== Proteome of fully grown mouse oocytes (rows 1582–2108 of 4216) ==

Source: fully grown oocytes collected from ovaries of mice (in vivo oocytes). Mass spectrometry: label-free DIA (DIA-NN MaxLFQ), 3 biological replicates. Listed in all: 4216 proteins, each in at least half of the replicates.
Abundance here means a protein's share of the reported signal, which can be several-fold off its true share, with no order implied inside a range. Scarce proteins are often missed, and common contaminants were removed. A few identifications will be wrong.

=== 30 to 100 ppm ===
  Abhd6 Monoacylglycerol lipase ABHD6
  Abi2 Abl interactor 2
  Acacb Acetyl-CoA carboxylase 2
  Acyp1 Acylphosphatase-1
  Adam17 Disintegrin and metalloproteinase domain-containing protein 17
  Add1 Alpha-adducin
  Adh5 Alcohol dehydrogenase class-3
  Agpat5 1-acyl-sn-glycerol-3-phosphate acyltransferase epsilon
  Amn1 Protein AMN1 homolog
  Angel1 Protein angel homolog 1
  Ankrd17 Ankyrin repeat domain-containing protein 17
  Ankrd27 Ankyrin repeat domain-containing protein 27
  Anxa5 Annexin A5
  Ap2m1 AP-2 complex subunit mu
  Aplf Aprataxin and PNK-like factor
  Arpc5 Actin-related protein 2/3 complex subunit 5
  Atl1 Atlastin-1
  Atp6v1e1 V-type proton ATPase subunit E 1
  Atp8a1 Phospholipid-transporting ATPase IA
  Bnc1 Zinc finger protein basonuclin-1
  Brox BRO1 domain-containing protein BROX
  Bspry B box and SPRY domain-containing protein
  Btaf1 B-TFIID TATA-box binding protein associated factor 1
  Bub1 Mitotic checkpoint serine/threonine-protein kinase BUB1
  Capza1 F-actin-capping protein subunit alpha
  Cd55 Complement decay-accelerating factor, GPI-anchored
  Chek1 Serine/threonine-protein kinase Chk1
  Chid1 Chitinase domain-containing protein 1
  Cip2a Cell proliferation regulating inhibitor of protein phosphatase 2A
  Clcc1 Chloride channel CLIC-like protein 1
  Clta Clathrin light chain A
  Cmpk2 UMP-CMP kinase 2, mitochondrial
  Cmtr1 Cap-specific mRNA (nucleoside-2'-O-)-methyltransferase 1
  Cndp2 Cytosolic non-specific dipeptidase
  Cnot10 CCR4-NOT transcription complex subunit 10
  Coro1b Coronin-1B
  Crbn Protein cereblon
  Crtap Cartilage-associated protein
  Csde1 Cold shock domain-containing protein E1
  Csnk2a2 Casein kinase II subunit alpha'
  Cyc1 Cytochrome c1, heme protein, mitochondrial
  Dbnl Drebrin-like protein
  Dcps m7GpppX diphosphatase
  Ddrgk1 DDRGK domain-containing protein 1
  Ddx39a ATP-dependent RNA helicase DDX39A
  Dhfr Dihydrofolate reductase
  Dhx36 ATP-dependent DNA/RNA helicase DHX36
  Dlgap4 Disks large-associated protein 4
  Dnajb11 DnaJ homolog subfamily B member 11
  Dnajb4 DnaJ homolog subfamily B member 4
  Dync1i2 Cytoplasmic dynein 1 intermediate chain 2
  Ehd1 EH domain-containing protein 1
  Eif3f Eukaryotic translation initiation factor 3 subunit F
  Ero1a ERO1-like protein alpha
  Faf1 FAS-associated factor 1
  Farp1 FERM, ARHGEF and pleckstrin domain-containing protein 1
  Fryl FRY like transcription coactivator
  Galnt12 Polypeptide N-acetylgalactosaminyltransferase 12
  Gart Trifunctional purine biosynthetic protein adenosine-3
  Golgb1 Golgin B1
  Grb2 Growth factor receptor-bound protein 2
  Grcc10 Protein C10
  Gstz1 Maleylacetoacetate isomerase
  Hat1 Histone acetyltransferase type B catalytic subunit
  Hdhd2 Haloacid dehalogenase-like hydrolase domain-containing protein 2
  Heatr6 HEAT repeat-containing protein 6
  Herc4 Probable E3 ubiquitin-protein ligase HERC4
  Hnrnph1 Heterogeneous nuclear ribonucleoprotein H
  Hnrnph3 Heterogeneous nuclear ribonucleoprotein H3
  Hnrnpu Heterogeneous nuclear ribonucleoprotein U
  Igsf3 Immunoglobulin superfamily member 3
  Ipcef1 Interactor protein for cytohesin exchange factors 1
  Isca1 Iron-sulfur cluster assembly 1 homolog, mitochondrial
  Itm2b Integral membrane protein 2B
  Kctd3 BTB/POZ domain-containing protein KCTD3
  Kif5b Kinesin-1 heavy chain
  Klhdc2 Kelch domain-containing protein 2
  Kpna6 Importin subunit alpha-7
  Lama2 Laminin subunit alpha-2
  Lnpk Endoplasmic reticulum junction formation protein lunapark
  Lztfl1 Leucine zipper transcription factor-like protein 1
  Mccc2 Methylcrotonoyl-CoA carboxylase beta chain, mitochondrial
  Mctp2 Multiple C2 and transmembrane domain-containing protein 2
  Mycbp2 E3 ubiquitin-protein ligase MYCBP2
  Naa35 N-alpha-acetyltransferase 35, NatC auxiliary subunit
  Ndufa12 NADH dehydrogenase [ubiquinone] 1 alpha subcomplex subunit 12
  Ngef Ephexin-1
  Nipsnap2 Protein NipSnap homolog 2
  Nop58 Nucleolar protein 58
  Optn Optineurin
  Pdcd4 Programmed cell death protein 4
  Pdlim7 PDZ and LIM domain protein 7
  Pfkm ATP-dependent 6-phosphofructokinase, muscle type
  Pik3c2a Phosphatidylinositol 4-phosphate 3-kinase C2 domain-containing subunit alpha
  Pip4k2a Phosphatidylinositol 5-phosphate 4-kinase type-2 alpha
  Plcg2 1-phosphatidylinositol 4,5-bisphosphate phosphodiesterase gamma-2
  Pmpca Mitochondrial-processing peptidase subunit alpha
  Pnpla6 Patatin-like phospholipase domain-containing protein 6
  Ppp2r2a Serine/threonine-protein phosphatase 2A 55 kDa regulatory subunit B alpha isoform
  Prkaca cAMP-dependent protein kinase catalytic subunit alpha
  Pter N-acetyltaurine hydrolase
  Ptgr2 Prostaglandin reductase 2
  Ptpn23 Tyrosine-protein phosphatase non-receptor type 23
  QNG1 Queuosine 5'-phosphate N-glycosylase/hydrolase
  Ranbp2 E3 SUMO-protein ligase RanBP2
  Rbfox2 RNA binding protein fox-1 homolog 2
  Rexo2 Oligoribonuclease, mitochondrial
  Rfc4 Replication factor C subunit 4
  Rnmt mRNA cap guanine-N(7) methyltransferase
  Rock1 Rho-associated protein kinase 1
  Rpl36a Large ribosomal subunit protein eL42
  Rpl8 Large ribosomal subunit protein uL2
  Rrm1 Ribonucleoside-diphosphate reductase large subunit
  Sall4 Sal-like protein 4
  Scamp1 Secretory carrier-associated membrane protein 1
  Scamp3 Secretory carrier-associated membrane protein 3
  Sdhb Succinate dehydrogenase [ubiquinone] iron-sulfur subunit, mitochondrial
  Sec11a Signal peptidase complex catalytic subunit SEC11A
  Sema7a Semaphorin-7A
  Serpinh1 Serpin H1
  Setd3 Actin-histidine N-methyltransferase
  Sf3a1 Splicing factor 3A subunit 1
  Shtn1 Shootin-1
  Skic3 Superkiller complex protein 3
  Slc25a22 Mitochondrial glutamate carrier 1
  Slk STE20-like serine/threonine-protein kinase
  Smarca2 SWI/SNF-related matrix-associated actin-dependent regulator of chromatin subfamily A member 2
  Snx17 Sorting nexin-17
  Spc25 Kinetochore protein Spc25
  Sptbn1 Spectrin beta chain, non-erythrocytic 1
  Srsf7 Serine/arginine-rich splicing factor 7
  Srsf9 Serine/arginine-rich splicing factor 9
  Strn3 Striatin-3
  Stx7 Syntaxin-7
  Supt5h Transcription elongation factor SPT5
  Timm8b Mitochondrial import inner membrane translocase subunit Tim8 B
  Timmdc1 Complex I assembly factor TIMMDC1, mitochondrial
  Tjp2 Tight junction protein 2
  Tmed4 Transmembrane emp24 domain-containing protein 4
  Tnpo2 Transportin-2
  Twf1 Twinfilin-1
  Txlng Gamma-taxilin
  Tyw1 S-adenosyl-L-methionine-dependent tRNA 4-demethylwyosine synthase TYW1
  Ubqln4 Ubiquilin-4
  Ufl1 E3 UFM1-protein ligase 1
  Use1 Vesicle transport protein USE1
  Usp12 Ubiquitin carboxyl-terminal hydrolase 12
  Usp2 Ubiquitin carboxyl-terminal hydrolase 2
  Vipas39 Spermatogenesis-defective protein 39 homolog
  Vps13a Intermembrane lipid transfer protein VPS13A
  Vps39 Vam6/Vps39-like protein
  Vps45 Vacuolar protein sorting-associated protein 45
  Wdr26 WD repeat-containing protein 26
  Wdr48 WD repeat-containing protein 48
  Wdsub1 WD repeat, SAM and U-box domain-containing protein 1
  Yif1b Protein YIF1
  Yme1l1 ATP-dependent zinc metalloprotease YME1L1
  Zdhhc13 Palmitoyltransferase ZDHHC13

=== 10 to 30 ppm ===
  Abcb7 Iron-sulfur clusters transporter ABCB7, mitochondrial
  Abcb9 ABC-type oligopeptide transporter ABCB9
  Abcc1 Multidrug resistance-associated protein 1
  Abhd11 sn-1-specific diacylglycerol lipase ABHD11
  Abi1 Abl interactor 1
  Acadvl Very long-chain specific acyl-CoA dehydrogenase, mitochondrial
  Adck1 AarF domain-containing protein kinase 1
  Adgrg1 Adhesion G-protein coupled receptor G1
  Agl Glycogen debranching enzyme
  Agpat3 1-acyl-sn-glycerol-3-phosphate acyltransferase gamma
  Aimp2 Aminoacyl tRNA synthase complex-interacting multifunctional protein 2
  Akr1c19 Aldo-keto reductase family 1, member C19
  Akt1 RAC-alpha serine/threonine-protein kinase
  Aktip AKT-interacting protein
  Anxa4 Annexin A4
  Ap1g1 AP-1 complex subunit gamma-1
  Appl1 DCC-interacting protein 13-alpha
  Aprt Adenine phosphoribosyltransferase
  Arfip1 Arfaptin-1
  Arhgap17 Rho GTPase-activating protein 17
  Armc10 Armadillo repeat-containing protein 10
  Atp11c Phospholipid-transporting ATPase
  Atp9a Phospholipid-transporting ATPase
  Bax BCL2-associated X protein
  Bcl2l13 Bcl-2-like protein 13
  Birc6 Dual E2 ubiquitin-conjugating enzyme/E3 ubiquitin-protein ligase BIRC6
  Blmh Bleomycin hydrolase
  Bnip1 Vesicle transport protein SEC20
  Borcs5 BLOC-1-related complex subunit 5
  Bphl Serine hydrolase BPHL
  Brcc3 Lys-63-specific deubiquitinase BRCC36
  Bzw1 eIF5-mimic protein 2
  C2cd5 C2 domain-containing protein 5
  Cad Multifunctional protein CAD
  Cadm1 Cell adhesion molecule 1
  Camlg Guided entry of tail-anchored proteins factor CAMLG
  Caprin1 Caprin-1
  Capzb F-actin-capping protein subunit beta
  Carhsp1 Calcium-regulated heat stable protein 1
  Cast Calpastatin
  Cc2d1b Coiled-coil and C2 domain-containing protein 1B
  Cct6b T-complex protein 1 subunit zeta-2
  Cd47 Leukocyte surface antigen CD47
  Cdc34 Ubiquitin-conjugating enzyme E2 R1
  Cdc42bpb Serine/threonine-protein kinase MRCK beta
  Cdh1 Cadherin-1
  Cdk5rap3 CDK5 regulatory subunit-associated protein 3
  Cdkn1b Cyclin-dependent kinase inhibitor 1B
  Cemip2 Cell surface hyaluronidase
  Chmp4b Charged multivesicular body protein 4b
  Chp1 Calcineurin B homologous protein 1
  Cisd2 CDGSH iron-sulfur domain-containing protein 2
  Ckap2 Cytoskeleton-associated protein 2
  Clip1 CAP-Gly domain-containing linker protein 1
  Cluh Clustered mitochondria protein homolog
  Cnnm4 Metal transporter CNNM4
  Cnpy2 Protein canopy homolog 2
  Coa7 Cytochrome c oxidase assembly factor 7
  Cog2 Conserved oligomeric Golgi complex subunit 2
  Cog4 Conserved oligomeric Golgi complex subunit 4
  Cog5 Conserved oligomeric Golgi complex subunit 5
  Cog7 Conserved oligomeric Golgi complex subunit 7
  Col13a1 Collagen alpha-1(XIII) chain
  Cotl1 Coactosin-like protein
  Csnk2a1 Casein kinase II subunit alpha
  Csrp2 Cysteine and glycine-rich protein 2
  Cst3 Cystatin-C
  Ctnnd1 Catenin delta-1
  Cyfip2 Cytoplasmic FMR1-interacting protein 2
  Cyp46a1 Cholesterol 24-hydroxylase
  Dazl Deleted in azoospermia-like
  Dclk2 Serine/threonine-protein kinase DCLK2
  Dctn4 Dynactin subunit 4
  Dctpp1 dCTP pyrophosphatase 1
  Ddx11 ATP-dependent DNA helicase DDX11
  Ddx17 Probable ATP-dependent RNA helicase DDX17
  Ddx23 Probable ATP-dependent RNA helicase DDX23
  Ddx46 Probable ATP-dependent RNA helicase DDX46
  Ddx5 Probable ATP-dependent RNA helicase DDX5
  Dgkk Diacylglycerol kinase
  Dhrs1 Dehydrogenase/reductase SDR family member 1
  Dicer1 Endoribonuclease Dicer
  Dmxl2 Dmx-like 2
  Dpcd Protein DPCD
  Dsn1 Kinetochore-associated protein DSN1 homolog
  Dym Dymeclin
  Dync1li2 Cytoplasmic dynein 1 light intermediate chain 2
  Ehd3 EH domain-containing protein 3
  Eif2a Eukaryotic translation initiation factor 2A
  Eif4e3 Eukaryotic translation initiation factor 4E type 3
  Eif5b Eukaryotic translation initiation factor 5B
  Eif6 Eukaryotic translation initiation factor 6
  Emc7 Endoplasmic reticulum membrane protein complex subunit 7
  Enoph1 Enolase-phosphatase E1
  Enpp4 Bis(5'-adenosyl)-triphosphatase enpp4
  Eps8 Epidermal growth factor receptor kinase substrate 8
  Exoc4 Exocyst complex component 4
  Exosc2 Exosome complex component RRP4
  Exosc5 Exosome complex component RRP46
  Exosc8 Exosome complex component RRP43
  Fam50a Protein FAM50A
  Fam83g Protein FAM83G
  Fam98c Family with sequence similarity 98, member C
  Fanci Fanconi anemia group I protein homolog
  Far1 Fatty acyl-CoA reductase 1
  Fkbp15 FK506-binding protein 15
  Fkbp8 Peptidyl-prolyl cis-trans isomerase FKBP8
  Flad1 FAD synthase
  Fmo5 Flavin-containing monooxygenase 5
  Fnbp1l Formin-binding protein 1-like
  Frmpd4 FERM and PDZ domain-containing protein 4
  Fut8 Alpha-(1,6)-fucosyltransferase
  G3bp1 Ras GTPase-activating protein-binding protein 1
  Gamt Guanidinoacetate N-methyltransferase
  Gatd1 Glutamine amidotransferase-like class 1 domain-containing protein 1
  Gins4 DNA replication complex GINS protein SLD5
  Gltp Glycolipid transfer protein
  Gnl1 Guanine nucleotide-binding protein-like 1
  Gnpat Dihydroxyacetone phosphate acyltransferase
  Golga5 Golgin subfamily A member 5
  Golph3 Golgi phosphoprotein 3
  Golph3l Golgi phosphoprotein 3-like
  Gopc Golgi-associated PDZ and coiled-coil motif-containing protein
  Gosr2 Golgi SNAP receptor complex member 2
  Got1 Aspartate aminotransferase, cytoplasmic
  Gpr107 Protein GPR107
  Gpx6 Glutathione peroxidase 6
  Gripap1 GRIP1-associated protein 1
  Gspt1 Eukaryotic peptide chain release factor GTP-binding subunit ERF3A
  Gsta3 Glutathione S-transferase A3
  Gtsf1 Gametocyte-specific factor 1
  Haus3 HAUS augmin-like complex subunit 3
  Hgh1 Protein HGH1 homolog
  Hibch 3-hydroxyisobutyryl-CoA hydrolase, mitochondrial
  Hmgb1 High mobility group box 1
  Hmgcs1 Hydroxymethylglutaryl-CoA synthase, cytoplasmic
  Hnrnpa3 Heterogeneous nuclear ribonucleoprotein A3
  Hnrnpd Heterogeneous nuclear ribonucleoprotein D0
  Hspa14 Heat shock 70 kDa protein 14
  Htra1 Serine protease HTRA1
  Htt Huntingtin
  Icoslg ICOS ligand
  Ifitm3 Interferon-induced transmembrane protein 3
  Il1rap Interleukin-1 receptor accessory protein
  Inpp4a Inositol polyphosphate-4-phosphatase type I A
  Inpp5k Inositol polyphosphate 5-phosphatase K
  Inppl1 Phosphatidylinositol 3,4,5-trisphosphate 5-phosphatase 2
  Ipo7 Importin-7
  Iscu Iron-sulfur cluster assembly enzyme ISCU
  Isoc1 Isochorismatase domain-containing protein 1
  Itfg1 T-cell immunomodulatory protein
  Itga2 Integrin alpha-2
  Itgav Integrin alpha-V
  Itgb1 Integrin beta-1
  Kbtbd7 Kelch repeat and BTB (POZ) domain containing 7
  Kif11 Kinesin-like protein KIF11
  Kif4 Chromosome-associated kinesin KIF4
  Klhl12 Kelch-like protein 12
  Kpna7 Importin subunit alpha-8
  L2hgdh L-2-hydroxyglutarate dehydrogenase, mitochondrial
  Lamtor5 Ragulator complex protein LAMTOR5
  Lap3 Cytosol aminopeptidase
  Las1l Ribosomal biogenesis protein LAS1L
  Lclat1 Lysocardiolipin acyltransferase 1
  Ldha L-lactate dehydrogenase A chain
  Lmnb1 Lamin-B1
  Lpcat4 Lysophospholipid acyltransferase LPCAT4
  Lrrfip1 Leucine-rich repeat flightless-interacting protein 1
  Lypla2 Acyl-protein thioesterase 2
  Macrod1 ADP-ribose glycohydrolase MACROD1
  Madd MAP kinase-activating death domain protein
  Man2c1 Alpha-mannosidase 2C1
  Map3k4 Mitogen-activated protein kinase kinase kinase 4
  Mapk3 Mitogen-activated protein kinase 3
  Mapkap1 Target of rapamycin complex 2 subunit MAPKAP1
  Marf1 Meiosis regulator and mRNA stability factor 1
  Matr3 Matrin-3
  Mcee Methylmalonyl CoA epimerase
  Mdm4 Protein Mdm4
  Mdn1 Midasin
  Me1 NADP-dependent malic enzyme
  Med4 Mediator of RNA polymerase II transcription subunit 4
  Men1 Menin
  Mlycd Malonyl-CoA decarboxylase, mitochondrial
  Mob2 MOB kinase activator 2
  Mogs Mannosyl-oligosaccharide glucosidase
  Mpi Mannose-6-phosphate isomerase
  Mprip Myosin phosphatase Rho-interacting protein
  Mroh1 Maestro heat-like repeat-containing protein family member 1
  Mrps33 Small ribosomal subunit protein mS33
  Msh2 DNA mismatch repair protein Msh2
  Msh6 DNA mismatch repair protein Msh6
  Mtco1 Cytochrome c oxidase subunit 1
  Mtor Serine/threonine-protein kinase mTOR
  Mttp Microsomal triglyceride transfer protein large subunit
  Myo1d Unconventional myosin-Id
  Naxe NAD(P)H-hydrate epimerase
  Ndufa10 NADH dehydrogenase [ubiquinone] 1 alpha subcomplex subunit 10, mitochondrial
  Nit2 Omega-amidase NIT2
  Nras small monomeric GTPase
  Nsdhl Sterol-4-alpha-carboxylate 3-dehydrogenase, decarboxylating
  Nubpl Iron-sulfur cluster transfer protein NUBPL
  Nudt16l1 Tudor-interacting repair regulator protein
  Nudt2 Bis(5'-nucleosyl)-tetraphosphatase [asymmetrical]
  Nudt3 Diphosphoinositol polyphosphate phosphohydrolase 1
  Nudt9 ADP-ribose pyrophosphatase, mitochondrial
  Nup155 Nuclear pore complex protein Nup155
  Nup160 Nuclear pore complex protein Nup160
  Ogt UDP-N-acetylglucosamine--peptide N-acetylglucosaminyltransferase 110 kDa subunit
  Oog3 Oogenesin-3
  Osbpl9 Oxysterol-binding protein
  Otulin Ubiquitin thioesterase otulin
  Oxr1 Oxidation resistance protein 1
  Paf1 RNA polymerase II-associated factor 1 homolog
  Parg Poly(ADP-ribose) glycohydrolase
  Pcm1 Pericentriolar material 1 protein
  Pctp Phosphatidylcholine transfer protein
  Pcyox1 Prenylcysteine oxidase 1
  Pcyox1l Prenylcysteine oxidase 1-like
  Pdk1 [Pyruvate dehydrogenase (acetyl-transferring)] kinase isozyme 1, mitochondrial
  Pdp1 [Pyruvate dehydrogenase [acetyl-transferring]]-phosphatase 1, mitochondrial
  Pdrg1 p53 and DNA damage-regulated protein 1
  Pecam1 Platelet endothelial cell adhesion molecule
  Pelp1 Proline-, glutamic acid- and leucine-rich protein 1
  Pex3 Peroxisomal biogenesis factor 3
  Phip PH-interacting protein
  Pik3cb Phosphatidylinositol 4,5-bisphosphate 3-kinase catalytic subunit beta isoform
  Pikfyve 1-phosphatidylinositol 3-phosphate 5-kinase
  Piwil2 Piwi-like protein 2
  Pla2g15 Lysosomal phospholipase A and acyltransferase
  Pld1 Phospholipase D1
  Plec Plectin
  Poldip2 Polymerase delta-interacting protein 2
  Polr2e DNA-directed RNA polymerases I, II, and III subunit RPABC1
  Ppic Peptidyl-prolyl cis-trans isomerase C
  Ppie Peptidyl-prolyl cis-trans isomerase E
  Ppif Peptidyl-prolyl cis-trans isomerase F, mitochondrial
  Ppih Peptidyl-prolyl cis-trans isomerase H
  Ppip5k2 Inositol hexakisphosphate and diphosphoinositol-pentakisphosphate kinase 2
  Ppm1g Protein phosphatase 1G
  Ppp1cb Serine/threonine-protein phosphatase PP1-beta catalytic subunit
  Ppp1r9b Neurabin-2
  Ppp6c Serine/threonine-protein phosphatase 6 catalytic subunit
  Ppwd1 Peptidylprolyl isomerase domain and WD repeat-containing protein 1
  Pramel32 PRAME like 32
  Prep Prolyl endopeptidase
  Prkar1a cAMP-dependent protein kinase type I-alpha regulatory subunit
  Prmt7 Protein arginine N-methyltransferase 7
  Prrc2c Protein PRRC2C
  Psma1 Proteasome subunit alpha type-1
  Psma7 Proteasome subunit alpha type-7
  Psmb1 Proteasome subunit beta type-1
  Psmb2 Proteasome subunit beta type-2
  Psme3 Proteasome activator complex subunit 1
  Psmg1 Proteasome assembly chaperone 1
  Psmg2 Proteasome assembly chaperone 2
  Psmg4 Proteasome assembly chaperone 4
  Ptgis Prostacyclin synthase
  Ptgr1 Prostaglandin reductase 1
  Ptprf Receptor-type tyrosine-protein phosphatase F
  Ptrhd1 Putative peptidyl-tRNA hydrolase PTRHD1
  Rab35 Ras-related protein Rab-35
  Rad50 DNA repair protein RAD50
  Rbm25 RNA-binding protein 25
  Rbm39 RNA-binding protein 39
  Rcan3 Calcipressin-3
  Reep6 Receptor expression-enhancing protein 6
  Rfc2 Replication factor C subunit 2
  Rflnb Refilin-B
  Rint1 RAD50-interacting protein 1
  Rmnd5a E3 ubiquitin-protein ligase RMND5A
  Rock2 Rho-associated protein kinase 2
  Rpl17 Large ribosomal subunit protein uL22
  Rpl5 Large ribosomal subunit protein uL18
  Rps17 Small ribosomal subunit protein eS17
  Rps19 Small ribosomal subunit protein eS19
  Rps6ka1 Ribosomal protein S6 kinase
  Rragb Ras-related GTP-binding protein B
  Rtn4 Reticulon-4
  Rusf1 RUS family member 1
  Saal1 Protein SAAL1
  Scamp2 Secretory carrier-associated membrane protein
  Sccpdh Saccharopine dehydrogenase-like oxidoreductase
  Scfd2 Sec1 family domain-containing protein 2
  Scg3 Secretogranin-3
  Scrn3 Secernin-3
  Sec24b SEC24 homolog B, COPII coat complex component
  Sec62 Translocation protein SEC62
  Sec63 Translocation protein SEC63 homolog
  Sephs1 Selenide, water dikinase 1
  Sf3b2 Splicing factor 3B subunit 2
  Sgf29 SAGA-associated factor 29
  Sh2d3c SH2 domain-containing protein 3C
  Shcbp1 SHC SH2 domain-binding protein 1
  Slain2 SLAIN motif-containing protein 2
  Slc12a2 Solute carrier family 12 member 2
  Slc25a10 Mitochondrial dicarboxylate carrier
  Slc25a20 Mitochondrial carnitine/acylcarnitine carrier protein
  Slc44a2 Choline transporter-like protein 2
  Slc4a2 Anion exchange protein 2
  Slmap Sarcolemmal membrane-associated protein
  Smarcal1 SWI/SNF-related matrix-associated actin-dependent regulator of chromatin subfamily A-like protein 1
  Sms Spermine synthase
  Snapin SNARE-associated protein Snapin
  Snx11 Sorting nexin-11
  Snx16 Sorting nexin-16
  Snx18 Sorting nexin
  Snx8 Sorting nexin-8
  Sorbs2 Sorbin and SH3 domain-containing protein 2
  Sort1 Sortilin
  Spats2 Spermatogenesis-associated serine-rich protein 2
  Spc24 Kinetochore protein Spc24
  Specc1l Cytospin-A
  Spg7 Mitochondrial inner membrane m-AAA protease component paraplegin
  Spryd7 SPRY domain-containing protein 7
  Ssu72 RNA polymerase II subunit A C-terminal domain phosphatase SSU72
  Stau1 Staufen double-stranded RNA binding protein 1
  Stk25 Serine/threonine-protein kinase 25
  Stx2 Syntaxin-2
  Stx8 Syntaxin-8
  Styk1 Tyrosine-protein kinase STYK1
  Synpo Synaptopodin
  Synrg Synergin gamma
  Tanc1 Protein TANC1
  Tbc1d9b TBC1 domain family member 9B
  Tdp2 Tyrosyl-DNA phosphodiesterase 2
  Tdrd3 Tudor domain-containing protein 3
  Tdrd7 Tudor domain-containing protein 7
  Them4 Acyl-coenzyme A thioesterase THEM4
  Thumpd3 tRNA (guanine(6)-N(2))-methyltransferase THUMP3
  Tial1 Nucleolysin TIAR
  Tmem165 Putative divalent cation/proton antiporter TMEM165
  Tmem214 Transmembrane protein 214
  Tmod3 Tropomodulin-3
  Trappc12 Trafficking protein particle complex subunit 12
  Trappc4 Trafficking protein particle complex subunit 4
  Trappc9 Trafficking protein particle complex subunit 9
  Tsc2 Tuberin
  Tsg101 Tumor susceptibility gene 101 protein
  Ttc33 Tetratricopeptide repeat protein 33
  Ttyh3 Protein tweety homolog 3
  Tubb4a Tubulin beta-4A chain
  Tubgcp2 Gamma-tubulin complex component 2
  Tulp3 Tubby-related protein 3
  Twf2 Twinfilin-2
  Ube3a Ubiquitin-protein ligase E3A
  Ube4b Ubiquitin conjugation factor E4 B
  Ubr2 E3 ubiquitin-protein ligase UBR2
  Ubxn7 UBX domain-containing protein 7
  Ufc1 Ubiquitin-fold modifier-conjugating enzyme 1
  Unc45a Protein unc-45 homolog A
  Unk RING finger protein unkempt homolog
  Usp24 Ubiquitin carboxyl-terminal hydrolase 24
  Usp30 Ubiquitin carboxyl-terminal hydrolase 30
  Usp46 Ubiquitin carboxyl-terminal hydrolase 46
  Usp48 Ubiquitin carboxyl-terminal hydrolase 48
  Usp8 Ubiquitin carboxyl-terminal hydrolase 8
  Uxs1 UDP-glucuronic acid decarboxylase 1
  Vps11 Vacuolar protein sorting-associated protein 11 homolog
  Vps4b Vacuolar protein sorting-associated protein 4B
  Vps51 Vacuolar protein sorting-associated protein 51 homolog
  Vwa8 von Willebrand factor A domain-containing protein 8
  Washc4 WASH complex subunit 4
  Washc5 WASH complex subunit 5
  Wdr36 WD repeat domain 36
  Xpo5 Exportin-5
  Ythdf3 YTH domain-containing family protein 3
  Zfyve21 Zinc finger, FYVE domain containing 21
  Znfx1 NFX1-type zinc finger-containing protein 1